actr3b Actin-related protein 3B in Danio rerio

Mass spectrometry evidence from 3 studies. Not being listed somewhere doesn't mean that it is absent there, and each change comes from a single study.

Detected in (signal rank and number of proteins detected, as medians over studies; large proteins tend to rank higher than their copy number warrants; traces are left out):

* PAC2 cells	no. 390 of 6400 (1 study)
* larva	no. 2400 of 6000 (1 study)
* larval trunk	no. 2700 of 5700 (1 study)